Homo sapiens A8K3S1, Glucosamine-6-phosphate isomerase

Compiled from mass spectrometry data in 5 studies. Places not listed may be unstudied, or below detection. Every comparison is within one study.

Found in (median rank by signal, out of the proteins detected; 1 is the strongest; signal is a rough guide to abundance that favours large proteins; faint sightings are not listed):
- craniopharyngioma	rank 2100 of 5300 (1 study)
- coronary artery smooth muscle cells	rank 1900 of 3600 (2 studies, 1400 to 2300)
- TIG-3 cells	rank 3600 of 6700 (1 study)
- T2 cells	rank 3100 of 4700 (1 study)